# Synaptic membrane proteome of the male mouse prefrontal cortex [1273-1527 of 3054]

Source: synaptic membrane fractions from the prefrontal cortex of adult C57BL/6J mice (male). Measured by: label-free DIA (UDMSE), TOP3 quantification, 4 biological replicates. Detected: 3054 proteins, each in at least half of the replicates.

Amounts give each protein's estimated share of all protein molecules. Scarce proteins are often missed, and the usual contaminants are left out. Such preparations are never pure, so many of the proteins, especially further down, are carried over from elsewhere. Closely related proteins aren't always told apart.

Hcn1 (Potassium/sodium hyperpolarization-activated cyclic nucleotide-gated channel 1) [O88704]: 0.019%, known location: cell membrane; Hspa2 (Heat shock-related 70 kDa protein 2) [P17156]: 0.019%, known location: cytoplasm and cytoskeleton; Sncb (Beta-synuclein) [Q91ZZ3]: 0.019%, known location: cytoplasm; Cand1 (Cullin-associated NEDD8-dissociated protein 1) [Q6ZQ38]: 0.019%, known location: cytoplasm and nucleus; Ankrd11 (Ankyrin repeat domain-containing protein 11) [E9Q4F7]: 0.019%, known location: nucleus; Syncrip (Heterogeneous nuclear ribonucleoprotein Q) [Q7TMK9]: 0.019%, known location: nucleus and nucleoplasm; H3c1 (Histone H3.1) [P68433]: 0.019%, known location: nucleus and chromosome; Emd (Emerin) [O08579]: 0.019%, known location: nucleus; Nap1l4 (Nucleosome assembly protein 1-like 4) [Q78ZA7]: 0.018%, known location: nucleus and cytoplasm; Dag1 (Dystroglycan 1) [Q62165]: 0.018%, known location: secreted and extracellular space.
Lzts2 (Leucine zipper putative tumor suppressor 2) [Q91YU6]: 0.018%, known location: cytoplasm and cytoskeleton; Slc27a1 (Long-chain fatty acid transport protein 1) [Q60714]: 0.018%, known location: cell membrane and mitochondrion; Sdhc (Succinate dehydrogenase cytochrome b560 subunit, mitochondrial) [Q9CZB0]: 0.018%, known location: mitochondrion; Bphl (Serine hydrolase BPHL) [Q8R164]: 0.018%, known location: mitochondrion; Nt5dc3 (5'-nucleotidase domain-containing protein 3) [Q3UHB1]: 0.018%; Entpd2 (Ectonucleoside triphosphate diphosphohydrolase 2) [O55026]: 0.018%, known location: cell membrane; Cnbp (CCHC-type zinc finger nucleic acid binding protein) [P53996]: 0.018%, known location: nucleus and cytoplasm; Wdr37 (WD repeat-containing protein 37) [Q8CBE3]: 0.018%, known location: cytoplasm and nucleus; Igsf21 (Immunoglobulin superfamily member 21) [Q7TNR6]: 0.018%, known location: postsynaptic cell membrane; Kntc1 (Kinetochore-associated protein 1) [Q8C3Y4]: 0.018%, known location: cytoplasm and nucleus.
Stim1 (Stromal interaction molecule 1) [P70302]: 0.018%, known location: cell membrane and endoplasmic reticulum; Ank1 (Ankyrin-1) [Q02357]: 0.018%, known location: cytoplasm and cytoskeleton; Rpl34 (Large ribosomal subunit protein eL34) [Q9D1R9]: 0.018%, known location: cytoplasm and cytosol; Aldh7a1 (Alpha-aminoadipic semialdehyde dehydrogenase) [Q9DBF1]: 0.018%, known location: cytoplasm and cytosol; Dhodh (Dihydroorotate dehydrogenase (quinone), mitochondrial) [O35435]: 0.018%, known location: mitochondrion; Cttnbp2 (Cortactin-binding protein 2) [B9EJA2]: 0.018%, known location: cytoplasm and cell cortex; Mmut (Methylmalonyl-CoA mutase, mitochondrial) [P16332]: 0.018%, known location: mitochondrion and cytoplasm; Homer3 (Homer protein homolog 3) [Q99JP6]: 0.018%, known location: cytoplasm and postsynaptic density; Pak5 (Serine/threonine-protein kinase PAK 5) [Q8C015]: 0.018%, known location: mitochondrion and cytoplasm; Emc4 (ER membrane protein complex subunit 4) [Q9CZX9]: 0.018%, known location: endoplasmic reticulum.
H2bc1 (Histone H2B type 1-A) [P70696]: 0.018%, known location: nucleus and chromosome; Dync2h1 (Cytoplasmic dynein 2 heavy chain 1) [Q45VK7]: 0.018%, known location: cytoplasm and cytoskeleton; Pycr2 (Pyrroline-5-carboxylate reductase 2) [Q922Q4]: 0.018%, known location: cytoplasm and mitochondrion; Rpl27 (Large ribosomal subunit protein eL27) [P61358]: 0.018%, known location: cytoplasm and cytosol; Surf1 (Surfeit locus protein 1) [P09925]: 0.018%, known location: mitochondrion; Mroh2a (Maestro heat-like repeat-containing protein family member 2A) [D3Z750]: 0.018%; Kdm5a (Lysine-specific demethylase 5A) [Q3UXZ9]: 0.018%, known location: nucleus and nucleolus; Clstn1 (Calsyntenin-1) [Q9EPL2]: 0.018%, known location: postsynaptic cell membrane and endoplasmic reticulum; Akap7 (A-kinase anchor protein 7 isoform gamma) [Q7TN79]: 0.018%, known location: nucleus and cytoplasm; Dync1li1 (Cytoplasmic dynein 1 light intermediate chain 1) [Q8R1Q8]: 0.018%, known location: cytoplasm and chromosome.
Pik3r1 (Phosphatidylinositol 3-kinase regulatory subunit alpha) [P26450]: 0.018%; Uggt1 (UDP-glucose:glycoprotein glucosyltransferase 1) [Q6P5E4]: 0.018%, known location: endoplasmic reticulum; Reep2 (Receptor expression-enhancing protein 2) [Q8VCD6]: 0.018%, known location: membrane; Erlin1 (Erlin-1) [Q91X78]: 0.018%, known location: endoplasmic reticulum; Atl2 (Atlastin-2) [Q6PA06]: 0.017%, known location: endoplasmic reticulum; Coro2b (Coronin-2B) [Q8BH44]: 0.017%, known location: cytoplasm and cytoskeleton; Gpd1 (Glycerol-3-phosphate dehydrogenase [NAD(+)], cytoplasmic) [P13707]: 0.017%, known location: cytoplasm; Snta1 (Alpha-1-syntrophin) [Q61234]: 0.017%, known location: cell membrane and sarcolemma; Pdk2 ([Pyruvate dehydrogenase (acetyl-transferring)] kinase isozyme 2, mitochondrial) [Q9JK42]: 0.017%, known location: mitochondrion; Kpnb1 (Importin subunit beta-1) [P70168]: 0.017%, known location: cytoplasm and nucleus.
Erbin (Erbin) [Q80TH2]: 0.017%, known location: cell junction and hemidesmosome; Nras (GTPase NRas) [P08556]: 0.017%, known location: cell membrane and Golgi; Ptprf (Receptor-type tyrosine-protein phosphatase F) [A2A8L5]: 0.017%, known location: membrane; Scn3a (Sodium channel protein type 3 subunit alpha) [A2ASI5]: 0.017%, known location: cell membrane and basal cell membrane; Rps9 (Small ribosomal subunit protein uS4) [Q6ZWN5]: 0.017%, known location: cytoplasm and nucleus; Rgs7 (Regulator of G-protein signaling 7) [O54829]: 0.017%, known location: cytoplasm and cytosol; Hsd17b8 ((3R)-3-hydroxyacyl-CoA dehydrogenase) [P50171]: 0.017%, known location: mitochondrion; Psmc1 (26S proteasome regulatory subunit 4) [P62192]: 0.017%, known location: cytoplasm and nucleus; Kcnip4 (Kv channel-interacting protein 4) [Q6PHZ8]: 0.017%, known location: cell membrane and cytoplasm; Mrpl15 (Large ribosomal subunit protein uL15m) [Q9CPR5]: 0.017%, known location: mitochondrion.
Dync1li2 (Cytoplasmic dynein 1 light intermediate chain 2) [Q6PDL0]: 0.017%, known location: cytoplasm and cytoskeleton; Bcs1l (Mitochondrial chaperone BCS1) [Q9CZP5]: 0.017%, known location: mitochondrion; Dock3 (Dedicator of cytokinesis protein 3) [Q8CIQ7]: 0.017%, known location: cytoplasm; Sars1 (Serine--tRNA ligase, cytoplasmic) [P26638]: 0.017%, known location: cytoplasm and nucleus; Tagln3 (Transgelin-3) [Q9R1Q8]: 0.017%; Nrxn2 (Neurexin-2) [E9Q7X7]: 0.017%, known location: presynaptic cell membrane; Fkbp1a (Peptidyl-prolyl cis-trans isomerase FKBP1A) [P26883]: 0.017%, known location: cytoplasm and cytosol; Slmap (Sarcolemmal membrane-associated protein) [Q3URD3]: 0.017%, known location: cell membrane and sarcolemma; Mblac2 (Acyl-coenzyme A thioesterase MBLAC2) [Q8BL86]: 0.017%, known location: endoplasmic reticulum and cell membrane; Sh3glb2 (Endophilin-B2) [Q8R3V5]: 0.017%, known location: cytoplasm.
Cadps (Calcium-dependent secretion activator 1) [Q80TJ1]: 0.017%, known location: synapse and cytoplasmic vesicle; Asrgl1 (Isoaspartyl peptidase/L-asparaginase) [Q8C0M9]: 0.017%, known location: cytoplasm; Actc1 (Actin, alpha cardiac muscle 1) [P68033]: 0.017%, known location: cytoplasm and cytoskeleton; Adam11 (Disintegrin and metalloproteinase domain-containing protein 11) [Q9R1V4]: 0.017%, known location: presynaptic cell membrane and perikaryon; Matr3 (Matrin-3) [Q8K310]: 0.017%, known location: nucleus; Ap1b1 (AP-1 complex subunit beta-1) [O35643]: 0.017%, known location: cytoplasmic vesicle and clathrin-coated vesicle membrane; Ak1 (Adenylate kinase isoenzyme 1) [Q9R0Y5]: 0.017%, known location: cytoplasm; Slc25a51 (Mitochondrial nicotinamide adenine dinucleotide transporter SLC25A51) [Q5HZI9]: 0.017%, known location: mitochondrion; Sez6l (Seizure 6-like protein) [Q6P1D5]: 0.017%, known location: cell membrane and endoplasmic reticulum; Gna13 (Guanine nucleotide-binding protein subunit alpha-13) [P27601]: 0.017%, known location: membrane and melanosome.
Chd8 (Chromodomain-helicase-DNA-binding protein 8) [Q09XV5]: 0.017%, known location: nucleus; Rab4b (Ras-related protein Rab-4B) [Q91ZR1]: 0.017%, known location: cell membrane and early endosome membrane; Phyhipl (Phytanoyl-CoA hydroxylase-interacting protein-like) [Q8BGT8]: 0.017%; Plxna1 (Plexin-A1) [P70206]: 0.017%, known location: cell membrane; Arfgap2 (ADP-ribosylation factor GTPase-activating protein 2) [Q99K28]: 0.017%, known location: cytoplasm and Golgi; Ndrg4 (Protein NDRG4) [Q8BTG7]: 0.017%, known location: cytoplasm and cytosol; Dars1 (Aspartate--tRNA ligase, cytoplasmic) [Q922B2]: 0.017%, known location: cytoplasm; Surf4 (Surfeit locus protein 4) [Q64310]: 0.017%, known location: endoplasmic reticulum and Golgi; Adgra1 (Adhesion G protein-coupled receptor A1) [Q8C4G9]: 0.017%, known location: membrane; Txndc5 (Thioredoxin domain-containing protein 5) [Q91W90]: 0.017%, known location: endoplasmic reticulum.
Cyth2 (Cytohesin-2) [P63034]: 0.017%, known location: cell membrane and cytoplasm; Csmd1 (CUB and sushi domain-containing protein 1) [Q923L3]: 0.017%, known location: membrane; Cspg5 (Chondroitin sulfate proteoglycan 5) [Q71M36]: 0.017%, known location: cell membrane and synaptic cell membrane; Atp1b3 (Sodium/potassium-transporting ATPase subunit beta-3) [P97370]: 0.016%, known location: apical cell membrane and basolateral cell membrane; Myh7 (Myosin-7) [Q91Z83]: 0.016%, known location: cytoplasm and myofibril; Agpat1 (1-acyl-sn-glycerol-3-phosphate acyltransferase alpha) [O35083]: 0.016%, known location: endoplasmic reticulum; Abhd10 (Palmitoyl-protein thioesterase ABHD10, mitochondrial) [Q6PE15]: 0.016%, known location: mitochondrion; Eppk1 (Epiplakin) [Q8R0W0]: 0.016%, known location: cytoplasm and cytoskeleton; Rps13 (Small ribosomal subunit protein uS15) [P62301]: 0.016%, known location: cytoplasm and nucleus; Fam81a (Protein FAM81A) [Q3UXZ6]: 0.016%, known location: postsynaptic density and cytoplasm.
Cmpk1 (UMP-CMP kinase) [Q9DBP5]: 0.016%, known location: nucleus and cytoplasm; Mrps27 (Small ribosomal subunit protein mS27) [Q8BK72]: 0.016%, known location: cytoplasm and mitochondrion; Trank1 (TPR and ankyrin repeat-containing protein 1) [Q8BV79]: 0.016%; Btbd17 (BTB/POZ domain-containing protein 17) [Q9DB72]: 0.016%, known location: secreted; Aldh1l1 (Cytosolic 10-formyltetrahydrofolate dehydrogenase) [Q8R0Y6]: 0.016%, known location: cytoplasm and cytosol; Adcy9 (Adenylate cyclase type 9) [P51830]: 0.016%, known location: cell membrane; Pmpca (Mitochondrial-processing peptidase subunit alpha) [Q9DC61]: 0.016%, known location: mitochondrion; Aars1 (Alanine--tRNA ligase, cytoplasmic) [Q8BGQ7]: 0.016%, known location: cytoplasm and nucleus; Creld1 (Protein disulfide isomerase Creld1) [Q91XD7]: 0.016%, known location: membrane; Rab15 (Ras-related protein Rab-15) [Q8K386]: 0.016%, known location: cell membrane.
Crat (Carnitine O-acetyltransferase) [P47934]: 0.016%, known location: endoplasmic reticulum and peroxisome; Cab39 (Calcium-binding protein 39) [Q06138]: 0.016%, known location: cytoplasm; Prkce (Protein kinase C epsilon type) [P16054]: 0.016%, known location: cytoplasm and cytoskeleton; Sema4d (Semaphorin-4D) [O09126]: 0.016%, known location: cell membrane; Wdfy3 (WD repeat and FYVE domain-containing protein 3) [Q6VNB8]: 0.016%, known location: nucleus and cytoplasm; Nsd1 (Histone-lysine N-methyltransferase, H3 lysine-36 specific) [O88491]: 0.016%, known location: nucleus and chromosome; Rab3c (Ras-related protein Rab-3C) [P62823]: 0.016%, known location: cell membrane; Adgrv1 (Adhesion G-protein coupled receptor V1) [Q8VHN7]: 0.016%, known location: cell membrane and cell projection; Rtcb (RNA-splicing ligase RtcB homolog) [Q99LF4]: 0.016%, known location: nucleus and cytoplasm; Hk2 (Hexokinase-2) [O08528]: 0.016%, known location: mitochondrion and cytoplasm.
Pafah1b1 (Platelet-activating factor acetylhydrolase IB subunit beta) [P63005]: 0.016%, known location: cytoplasm and cytoskeleton; Ccsap (Centriole, cilia and spindle-associated protein) [Q8QZT2]: 0.016%, known location: cytoplasm and cytoskeleton; Atp9a (Probable phospholipid-transporting ATPase IIA) [O70228]: 0.016%, known location: early endosome membrane and recycling endosome membrane; Tuba8 (Tubulin alpha-8 chain) [Q9JJZ2]: 0.016%, known location: cytoplasm and cytoskeleton; Col11a2 (Collagen alpha-2(XI) chain) [Q64739]: 0.016%, known location: secreted and extracellular space; Nckap5l (Nck-associated protein 5-like) [Q6GQX2]: 0.016%, known location: cytoplasm and cytoskeleton; Wars1 (Tryptophan--tRNA ligase, cytoplasmic) [P32921]: 0.016%, known location: cytoplasm; Ablim3 (Actin-binding LIM protein 3) [Q69ZX8]: 0.016%, known location: cytoplasm; Bnip3l (BCL2/adenovirus E1B 19 kDa protein-interacting protein 3-like) [Q9Z2F7]: 0.016%, known location: nucleus and endoplasmic reticulum; Rplp1 (Large ribosomal subunit protein P1) [P47955]: 0.016%.
Tecr (Very-long-chain enoyl-CoA reductase) [Q9CY27]: 0.016%, known location: endoplasmic reticulum; Diablo (Diablo IAP-binding mitochondrial protein) [Q9JIQ3]: 0.016%, known location: mitochondrion and cytoplasm; Nlgn1 (Neuroligin-1) [Q99K10]: 0.016%, known location: cell membrane and postsynaptic density; Ap3b2 (AP-3 complex subunit beta-2) [Q9JME5]: 0.016%, known location: cytoplasmic vesicle and clathrin-coated vesicle membrane; Rack1 (Small ribosomal subunit protein RACK1) [P68040]: 0.016%, known location: cell membrane and cytoplasm; Eif4a2 (Eukaryotic initiation factor 4A-II) [P10630]: 0.016%; Slc2a13 (Proton myo-inositol cotransporter) [Q3UHK1]: 0.016%, known location: cell membrane; Camkk2 (Calcium/calmodulin-dependent protein kinase kinase 2) [Q8C078]: 0.016%, known location: nucleus and cytoplasm; Clasp1 (CLIP-associating protein 1) [Q80TV8]: 0.016%, known location: cytoplasm and cytoskeleton; Gstm1 (Glutathione S-transferase Mu 1) [P10649]: 0.016%, known location: cytoplasm.
Sclt1 (Sodium channel and clathrin linker 1) [G5E861]: 0.016%, known location: cytoplasm and cytoskeleton; Pde4dip (Myomegalin) [Q80YT7]: 0.015%, known location: cytoplasm and cytoskeleton; Fhad1 (Forkhead-associated domain-containing protein 1) [A6PWD2]: 0.015%, known location: cell projection and cilium; Pcsk1n (ProSAAS) [Q9QXV0]: 0.015%, known location: secreted and Golgi; Lmtk3 (Serine/threonine-protein kinase LMTK3) [Q5XJV6]: 0.015%, known location: membrane and cell projection; Dnajc6 (Auxilin) [Q80TZ3]: 0.015%, known location: cytoplasmic vesicle and clathrin-coated vesicle; Ndufa5 (NADH dehydrogenase [ubiquinone] 1 alpha subcomplex subunit 5) [Q9CPP6]: 0.015%, known location: mitochondrion; Syp (Synaptophysin) [Q62277]: 0.015%, known location: cytoplasmic vesicle and secretory vesicle; Ak5 (Adenylate kinase isoenzyme 5) [Q920P5]: 0.015%, known location: cytoplasm; Wdr47 (WD repeat-containing protein 47) [Q8CGF6]: 0.015%, known location: cytoplasm and cytoskeleton.
Calu (Calumenin) [O35887]: 0.015%, known location: endoplasmic reticulum and Golgi; Rasgrf2 (Ras-specific guanine nucleotide-releasing factor 2) [P70392]: 0.015%, known location: cytoplasm and cell membrane; Synpr (Synaptoporin) [Q8BGN8]: 0.015%, known location: cytoplasmic vesicle and secretory vesicle; Bltp1 (Bridge-like lipid transfer protein family member 1) [A2AAE1]: 0.015%, known location: cell membrane and endoplasmic reticulum; Atp4a (Potassium-transporting ATPase alpha chain 1) [Q64436]: 0.015%, known location: apical cell membrane; Dtna (Dystrobrevin alpha) [Q9D2N4]: 0.015%, known location: cytoplasm and synapse; Erlin2 (Erlin-2) [Q8BFZ9]: 0.015%, known location: endoplasmic reticulum; Afg3l1 (Mitochondrial inner membrane m-AAA protease component AFG3L1) [Q920A7]: 0.015%, known location: mitochondrion; Actr3b (Actin-related protein 3B) [Q641P0]: 0.015%, known location: cytoplasm and cytoskeleton; Rab39b (Ras-related protein Rab-39B) [Q8BHC1]: 0.015%, known location: cell membrane and cytoplasmic vesicle membrane.
Lrrtm4 (Leucine-rich repeat transmembrane neuronal protein 4) [Q80XG9]: 0.015%, known location: cell membrane and postsynaptic cell membrane; Ptcd3 (Small ribosomal subunit protein mS39) [Q14C51]: 0.015%, known location: mitochondrion; Tardbp (TAR DNA-binding protein 43) [Q921F2]: 0.015%, known location: nucleus and cytoplasm; Sugt1 (Protein SGT1 homolog) [Q9CX34]: 0.015%, known location: cytoplasm and nucleus; Macroh2a1 (Core histone macro-H2A.1) [Q9QZQ8]: 0.015%, known location: nucleus and chromosome; Nme1 (Nucleoside diphosphate kinase A) [P15532]: 0.015%, known location: cytoplasm and nucleus; Cacna1b (Voltage-dependent N-type calcium channel subunit alpha-1B) [O55017]: 0.015%, known location: membrane; Pdk1 ([Pyruvate dehydrogenase (acetyl-transferring)] kinase isozyme 1, mitochondrial) [Q8BFP9]: 0.015%, known location: mitochondrion; Rpl15 (Large ribosomal subunit protein eL15) [Q9CZM2]: 0.015%, known location: cytoplasm; Gcat (2-amino-3-ketobutyrate coenzyme A ligase, mitochondrial) [O88986]: 0.015%, known location: mitochondrion and nucleus.
Atp13a1 (Endoplasmic reticulum transmembrane helix translocase) [Q9EPE9]: 0.015%, known location: endoplasmic reticulum; Vps13b (Intermembrane lipid transfer protein VPS13B) [Q80TY5]: 0.015%, known location: recycling endosome membrane and cytoplasmic vesicle; Atic (Bifunctional purine biosynthesis protein ATIC) [Q9CWJ9]: 0.015%, known location: cytoplasm and cytosol; Tomm5 (Mitochondrial import receptor subunit TOM5 homolog) [B1AXP6]: 0.015%, known location: mitochondrion; Nfu1 (NFU1 iron-sulfur cluster scaffold homolog, mitochondrial) [Q9QZ23]: 0.015%, known location: mitochondrion and cytoplasm; Rpl23a (Large ribosomal subunit protein uL23) [P62751]: 0.015%, known location: cytoplasm and nucleus; Celsr3 (Cadherin EGF LAG seven-pass G-type receptor 3) [Q91ZI0]: 0.015%, known location: cell membrane; Dop1a (Protein DOP1A) [Q8BL99]: 0.015%, known location: Golgi; Rp1l1 (Retinitis pigmentosa 1-like 1 protein) [Q8CGM2]: 0.015%, known location: cytoplasm and cytoskeleton; Pdpr (Pyruvate dehydrogenase phosphatase regulatory subunit, mitochondrial) [Q7TSQ8]: 0.015%, known location: mitochondrion.
Ptk2b (Protein-tyrosine kinase 2-beta) [Q9QVP9]: 0.015%, known location: cytoplasm and perinuclear region; Tcerg1 (Transcription elongation regulator 1) [Q8CGF7]: 0.015%, known location: nucleus; Emc8 (ER membrane protein complex subunit 8) [O70378]: 0.015%, known location: endoplasmic reticulum; Ndel1 (Nuclear distribution protein nudE-like 1) [Q9ERR1]: 0.015%, known location: cytoplasm and cytoskeleton; Ppp2r1b (Serine/threonine-protein phosphatase 2A 65 kDa regulatory subunit A beta isoform) [Q7TNP2]: 0.015%; Ncln (BOS complex subunit NCLN) [Q8VCM8]: 0.015%, known location: endoplasmic reticulum; Arhgap1 (Rho GTPase-activating protein 1) [Q5FWK3]: 0.015%, known location: cytoplasm; Capn5 (Calpain-5) [O08688]: 0.015%; Dmd (Dystrophin) [P11531]: 0.015%, known location: cell membrane and sarcolemma; Nipsnap3b (Protein NipSnap homolog 3B) [Q9CQE1]: 0.015%, known location: cytoplasm and cytosol.
Rbm25 (RNA-binding protein 25) [B2RY56]: 0.015%, known location: nucleus and cytoplasm; Mapre1 (Microtubule-associated protein RP/EB family member 1) [Q61166]: 0.015%, known location: cytoplasm and cytoskeleton; Ptpmt1 (Phosphatidylglycerophosphatase and protein-tyrosine phosphatase 1) [Q66GT5]: 0.015%, known location: mitochondrion; Vcam1 (Vascular cell adhesion protein 1) [P29533]: 0.015%, known location: cell membrane and secreted; Tex15 (Testis-expressed protein 15) [F8VPN2]: 0.015%, known location: cytoplasm and nucleus; Slc1a1 (Excitatory amino acid transporter 3) [P51906]: 0.015%, known location: cell membrane and apical cell membrane; Alyref (THO complex subunit 4) [O08583]: 0.015%, known location: nucleus and cytoplasm; Sort1 (Sortilin) [Q6PHU5]: 0.015%, known location: Golgi and endosome membrane; Ggt7 (Glutathione hydrolase 7) [Q99JP7]: 0.014%, known location: membrane; Arhgap33 (Rho GTPase-activating protein 33) [Q80YF9]: 0.014%, known location: cell membrane.
Pdcd6ip (Programmed cell death 6-interacting protein) [Q9WU78]: 0.014%, known location: cytoplasm and cytosol; Faim2 (Protein lifeguard 2) [Q8K097]: 0.014%, known location: cell membrane and membrane raft; Glod4 (Glyoxalase domain-containing protein 4) [Q9CPV4]: 0.014%, known location: mitochondrion; Scn1b (Sodium channel regulatory subunit beta-1) [P97952]: 0.014%, known location: cell membrane and perikaryon; Myo1g (Unconventional myosin-Ig) [Q5SUA5]: 0.014%, known location: cell membrane and cell projection; Sec23a (Protein transport protein Sec23A) [Q01405]: 0.014%, known location: cytoplasmic vesicle and copii-coated vesicle membrane; Slc25a10 (Mitochondrial dicarboxylate carrier) [Q9QZD8]: 0.014%, known location: mitochondrion; G3bp2 (Ras GTPase-activating protein-binding protein 2) [P97379]: 0.014%, known location: cytoplasm and stress granule; Itm2c (Integral membrane protein 2C) [Q91VK4]: 0.014%, known location: lysosome and cell membrane; Clip2 (CAP-Gly domain-containing linker protein 2) [Q9Z0H8]: 0.014%, known location: cytoplasm and cytoskeleton.
Hibch (3-hydroxyisobutyryl-CoA hydrolase, mitochondrial) [Q8QZS1]: 0.014%, known location: mitochondrion; Igsf9b (Protein turtle homolog B) [E9PZ19]: 0.014%, known location: cell membrane and postsynaptic cell membrane; Mrpl39 (Large ribosomal subunit protein mL39) [Q9JKF7]: 0.014%, known location: mitochondrion; Vat1 (Synaptic vesicle membrane protein VAT-1 homolog) [Q62465]: 0.014%, known location: cytoplasm and mitochondrion; Plxnb1 (Plexin-B1) [Q8CJH3]: 0.014%, known location: cell membrane; Wdr48 (WD repeat-containing protein 48) [Q8BH57]: 0.014%, known location: nucleus and cytoplasm; Npepps (Puromycin-sensitive aminopeptidase) [Q11011]: 0.014%, known location: cytoplasm and cytosol; Rps17 (Small ribosomal subunit protein eS17) [P63276]: 0.014%, known location: cytoplasm and nucleus; Thnsl1 (Threonine synthase-like 1) [Q8BH55]: 0.014%; Efr3a (Protein EFR3 homolog A) [Q8BG67]: 0.014%, known location: cell membrane and cytoplasm.
Epb41l2 (Band 4.1-like protein 2) [O70318]: 0.014%, known location: cytoplasm and cytoskeleton; Ppm1h (Protein phosphatase 1H) [Q3UYC0]: 0.014%, known location: nucleus and cytoplasm; Atp2a1 (Sarcoplasmic/endoplasmic reticulum calcium ATPase 1) [Q8R429]: 0.014%, known location: endoplasmic reticulum and sarcoplasmic reticulum membrane; Kcnd2 (A-type voltage-gated potassium channel KCND2) [Q9Z0V2]: 0.014%, known location: cell membrane and cell projection; Rdx (Radixin) [P26043]: 0.014%, known location: cell membrane and cytoplasm; Tmem65 (Transmembrane protein 65) [Q4VAE3]: 0.014%, known location: cell membrane and mitochondrion; Srgap3 (SLIT-ROBO Rho GTPase-activating protein 3) [Q812A2]: 0.014%; Clvs2 (Clavesin-2) [Q8BG92]: 0.014%, known location: Golgi and early endosome membrane; Pabpc1 (Polyadenylate-binding protein 1) [P29341]: 0.014%, known location: cytoplasm and stress granule; Arf5 (ADP-ribosylation factor 5) [P84084]: 0.014%, known location: Golgi and cytoplasm.
Cdk5rap2 (CDK5 regulatory subunit-associated protein 2) [Q8K389]: 0.014%, known location: cytoplasm and cytoskeleton; Acot11 (Acyl-coenzyme A thioesterase 11) [Q8VHQ9]: 0.014%, known location: mitochondrion and cytoplasm; Ide (Insulin-degrading enzyme) [Q9JHR7]: 0.014%, known location: cytoplasm and cytosol; Ppm1e (Protein phosphatase 1E) [Q80TL0]: 0.014%, known location: nucleus and cytoplasm; Xpnpep3 (Xaa-Pro aminopeptidase 3) [B7ZMP1]: 0.014%, known location: mitochondrion and cytoplasm; Cep152 (Centrosomal protein of 152 kDa) [A2AUM9]: 0.014%, known location: cytoplasm and cytoskeleton; Reep5 (Receptor expression-enhancing protein 5) [Q60870]: 0.014%, known location: endoplasmic reticulum and sarcoplasmic reticulum membrane; Ppp3r1 (Calcineurin subunit B type 1) [Q63810]: 0.014%, known location: cytoplasm and cytosol; Hnrnpl (Heterogeneous nuclear ribonucleoprotein L) [Q8R081]: 0.014%, known location: nucleus and nucleoplasm; Tom1l2 (TOM1-like protein 2) [Q5SRX1]: 0.014%.
Sh3kbp1 (SH3 domain-containing kinase-binding protein 1) [Q8R550]: 0.014%, known location: cytoplasm and cytoskeleton; Mapre3 (Microtubule-associated protein RP/EB family member 3) [Q6PER3]: 0.014%, known location: cytoplasm and cytoskeleton; Vwf (von Willebrand factor) [Q8CIZ8]: 0.014%, known location: secreted and extracellular space; Pcnt (Pericentrin) [P48725]: 0.014%, known location: cytoplasm and cytoskeleton; Cntn2 (Contactin-2) [Q61330]: 0.014%, known location: cell membrane; Mrrf (Ribosome-recycling factor, mitochondrial) [Q9D6S7]: 0.014%, known location: mitochondrion; Ccdc136 (Coiled-coil domain-containing protein 136) [Q3TVA9]: 0.014%, known location: cytoplasmic vesicle and secretory vesicle; Map2k1 (Dual specificity mitogen-activated protein kinase kinase 1) [P31938]: 0.014%, known location: cytoplasm and cytoskeleton; Tpp2 (Tripeptidyl-peptidase 2) [Q64514]: 0.014%, known location: cytoplasm and nucleus; Camlg (Guided entry of tail-anchored proteins factor CAMLG) [P49070]: 0.014%, known location: endoplasmic reticulum.
Adcy5 (Adenylate cyclase type 5) [P84309]: 0.014%, known location: cell membrane and cell projection; Hivep2 (Transcription factor HIVEP2) [Q3UHF7]: 0.014%, known location: nucleus; Gabra5 (Gamma-aminobutyric acid receptor subunit alpha-5) [Q8BHJ7]: 0.014%, known location: postsynaptic cell membrane and cell membrane; Dnajb1 (DnaJ homolog subfamily B member 1) [Q9QYJ3]: 0.014%, known location: cytoplasm and nucleus; Tmed2 (Transmembrane emp24 domain-containing protein 2) [Q9R0Q3]: 0.014%, known location: cytoplasmic vesicle membrane and cytoplasmic vesicle.